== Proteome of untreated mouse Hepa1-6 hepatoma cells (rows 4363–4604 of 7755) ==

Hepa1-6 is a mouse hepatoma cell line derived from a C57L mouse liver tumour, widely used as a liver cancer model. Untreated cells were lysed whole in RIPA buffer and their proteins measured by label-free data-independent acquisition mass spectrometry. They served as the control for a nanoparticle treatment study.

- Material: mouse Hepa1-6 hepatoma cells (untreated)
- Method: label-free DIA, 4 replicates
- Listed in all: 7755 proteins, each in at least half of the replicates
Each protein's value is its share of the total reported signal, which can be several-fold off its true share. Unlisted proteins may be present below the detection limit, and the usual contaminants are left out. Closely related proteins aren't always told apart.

4363. Lclat1 — 17 ppm
4364. Rbm38 — 16 ppm
4365. Cdc40 — 16 ppm
4366. Gstt1 — 16 ppm
4367. Fbxo21 — 16 ppm
4368. Khdc4 — 16 ppm
4369. Zranb3 — 16 ppm
4370. Esrp2 — 16 ppm
4371. Asap2 — 16 ppm
4372. Riok1 — 16 ppm
4373. Sec14l1 — 16 ppm
4374. Ubxn6 — 16 ppm
4375. Eif1ad — 16 ppm
4376. Lyrm4 — 16 ppm
4377. Mis18bp1 — 16 ppm
4378. Q91V76 Ester hydrolase C11orf54 homolog — 16 ppm
4379. Ass1 — 16 ppm
4380. Lrrc42 — 16 ppm
4381. Sipa1 — 16 ppm
4382. Serhl — 16 ppm
4383. Usp24 — 16 ppm
4384. Prkacb — 16 ppm
4385. Alas1 — 16 ppm
4386. Rab3d — 16 ppm
4387. Rnf214 — 16 ppm
4388. Gtf2h1 — 16 ppm
4389. Rbsn — 16 ppm
4390. Atxn7l3b — 16 ppm
4391. Ddx59 — 16 ppm
4392. Scaf4 — 16 ppm
4393. Tonsl — 16 ppm
4394. Pter — 16 ppm
4395. Tut1 — 16 ppm
4396. Ahcyl2 — 16 ppm
4397. Vamp4 — 16 ppm
4398. Thoc3 — 16 ppm
4399. Fads6 — 16 ppm
4400. Elmo2 — 16 ppm
4401. Rbm26 — 16 ppm
4402. Alg10b — 16 ppm
4403. Dennd3 — 16 ppm
4404. Glipr2 — 16 ppm
4405. Ampd3 — 16 ppm
4406. Llgl1 — 16 ppm
4407. Clp1 — 16 ppm
4408. Commd7 — 16 ppm
4409. Gsk3a — 16 ppm
4410. Gpr155 — 16 ppm
4411. Rbm42 — 16 ppm
4412. Pign — 16 ppm
4413. Thoc1 — 16 ppm
4414. Borcs7 — 16 ppm
4415. Mvk — 16 ppm
4416. Tsen15 — 16 ppm
4417. Zdhhc5 — 16 ppm
4418. Mphosph6 — 16 ppm
4419. Brd7 — 16 ppm
4420. Bet1l — 16 ppm
4421. Gsdme — 16 ppm
4422. Cibar1 — 16 ppm
4423. Nr2c2 — 16 ppm
4424. Oas1a — 16 ppm
4425. Map3k6 — 16 ppm
4426. Coq5 — 16 ppm
4427. Slc4a11 — 16 ppm
4428. Tmem63b — 16 ppm
4429. Chd1 — 16 ppm
4430. Tti1 — 16 ppm
4431. Riok3 — 16 ppm
4432. Hps5 — 16 ppm
4433. Ift27 — 16 ppm
4434. Golim4 — 16 ppm
4435. Top1mt — 16 ppm
4436. Pir — 16 ppm
4437. Rprd2 — 16 ppm
4438. Mrpl57 — 16 ppm
4439. Tgtp2/Tgtp1 — 16 ppm
4440. Ube3c — 16 ppm
4441. Gins1 — 16 ppm
4442. Prkd2 — 16 ppm
4443. Vps39 — 16 ppm
4444. Lnx2 — 16 ppm
4445. Birc2 — 16 ppm
4446. Mtmr6 — 16 ppm
4447. Mllt3 — 16 ppm
4448. Mta3 — 16 ppm
4449. Camkk2 — 16 ppm
4450. Ints8 — 16 ppm
4451. Fam83d — 16 ppm
4452. Denr — 16 ppm
4453. Ercc3 — 16 ppm
4454. Slc25a20 — 16 ppm
4455. Slc25a21 — 16 ppm
4456. Tcf25 — 16 ppm
4457. Gusb — 16 ppm
4458. Fpgs — 16 ppm
4459. Efcc1 — 16 ppm
4460. Desi1 — 16 ppm
4461. P3h1 — 16 ppm
4462. Pask — 16 ppm
4463. Hdac5 — 16 ppm
4464. Maea — 16 ppm
4465. Chmp1b1 — 16 ppm
4466. Otud7b — 16 ppm
4467. Rnf14 — 16 ppm
4468. Shprh — 16 ppm
4469. Ppif — 16 ppm
4470. Slc30a7 — 16 ppm
4471. Hmga1 — 16 ppm
4472. Antkmt — 16 ppm
4473. Enpp2 — 16 ppm
4474. Epn1 — 16 ppm
4475. Zfand6 — 16 ppm
4476. Rmnd5a — 16 ppm
4477. Pacsin3 — 16 ppm
4478. Sde2 — 16 ppm
4479. Lsm5 — 16 ppm
4480. Eogt — 15 ppm
4481. Dhx33 — 15 ppm
4482. Tle6 — 15 ppm
4483. Nsun4 — 15 ppm
4484. Nol12 — 15 ppm
4485. Acss2 — 15 ppm
4486. Tmco6 — 15 ppm
4487. Mob3a — 15 ppm
4488. Cdk19 — 15 ppm
4489. Pank3 — 15 ppm
4490. Timm29 — 15 ppm
4491. Fkbp7 — 15 ppm
4492. Atg13 — 15 ppm
4493. Abca1 — 15 ppm
4494. Frmd8 — 15 ppm
4495. Stxbp6 — 15 ppm
4496. Ddx49 — 15 ppm
4497. Mpp2 — 15 ppm
4498. Anapc5 — 15 ppm
4499. Smad4 — 15 ppm
4500. Gemin7 — 15 ppm
4501. Ric1 — 15 ppm
4502. Ltv1 — 15 ppm
4503. Ccdc97 — 15 ppm
4504. Trim47 — 15 ppm
4505. Echdc1 — 15 ppm
4506. Stard3 — 15 ppm
4507. Gpam — 15 ppm
4508. Znf280c — 15 ppm
4509. Rin3 — 15 ppm
4510. Nabp2 — 15 ppm
4511. Mtrf1l — 15 ppm
4512. Espl1 — 15 ppm
4513. Dennd10 — 15 ppm
4514. Prr12 — 15 ppm
4515. Gvin1 — 15 ppm
4516. Saal1 — 15 ppm
4517. Plekhg3 — 15 ppm
4518. Naa35 — 15 ppm
4519. Ppp6r1 — 15 ppm
4520. Phldb1 — 15 ppm
4521. Xrcc1 — 15 ppm
4522. Glmn — 15 ppm
4523. Ssh2 — 15 ppm
4524. Aen — 15 ppm
4525. Hspg2 — 15 ppm
4526. Fam20b — 15 ppm
4527. Ice1 — 15 ppm
4528. Tead1 — 15 ppm
4529. Ppt2 — 15 ppm
4530. Ccz1 — 15 ppm
4531. Csk — 15 ppm
4532. Slc6a6 — 15 ppm
4533. Asf1b — 15 ppm
4534. Iws1 — 15 ppm
4535. Stx6 — 15 ppm
4536. Npat — 15 ppm
4537. Nelfe — 15 ppm
4538. Mia2 — 15 ppm
4539. Pisd — 15 ppm
4540. Fbxw11 — 15 ppm
4541. Ddrgk1 — 15 ppm
4542. Q91WD4 UPF0415 protein C7orf25 homolog — 15 ppm
4543. Nsmce2 — 15 ppm
4544. Txnl4a — 15 ppm
4545. Cadm1 — 15 ppm
4546. Slc25a30 — 15 ppm
4547. L2hgdh — 15 ppm
4548. Hid1 — 15 ppm
4549. Mettl2 — 15 ppm
4550. Deptor — 15 ppm
4551. Cbx4 — 15 ppm
4552. Dus1l — 15 ppm
4553. Timm21 — 15 ppm
4554. Rbm7 — 15 ppm
4555. Tbc1d2b — 15 ppm
4556. Fn3krp — 15 ppm
4557. Smyd3 — 15 ppm
4558. Dock5 — 15 ppm
4559. Ints9 — 15 ppm
4560. Nt5dc1 — 15 ppm
4561. Kat7 — 15 ppm
4562. Nkrf — 15 ppm
4563. Lage3 — 15 ppm
4564. Qrsl1 — 15 ppm
4565. Prc1 — 15 ppm
4566. Yipf3 — 15 ppm
4567. Tle3 — 15 ppm
4568. Zhx1 — 15 ppm
4569. Hmces — 15 ppm
4570. Zdhhc12 — 15 ppm
4571. Sik2 — 15 ppm
4572. Cul4a — 15 ppm
4573. Vps16 — 15 ppm
4574. Msi2 — 15 ppm
4575. Neurl4 — 15 ppm
4576. Bcl7c — 15 ppm
4577. Insr — 15 ppm
4578. Usp48 — 15 ppm
4579. Pofut2 — 15 ppm
4580. Adam10 — 15 ppm
4581. Il6st — 15 ppm
4582. Habp2 — 15 ppm
4583. Naga — 15 ppm
4584. Bard1 — 15 ppm
4585. Hax1 — 15 ppm
4586. Atp2b2 — 15 ppm
4587. Mrps12 — 15 ppm
4588. Cfap410 — 15 ppm
4589. Spg21 — 15 ppm
4590. Rp2 — 15 ppm
4591. Pla2g6 — 15 ppm
4592. Exoc5 — 15 ppm
4593. Gabarapl1 — 14 ppm
4594. Dis3l2 — 14 ppm
4595. Diaph3 — 14 ppm
4596. Emsy — 14 ppm
4597. Aifm2 — 14 ppm
4598. Rab32 — 14 ppm
4599. Ankle2 — 14 ppm
4600. Nemp1 — 14 ppm
4601. Golga4 — 14 ppm
4602. Tssc4 — 14 ppm
4603. Secisbp2 — 14 ppm
4604. Nme7 — 14 ppm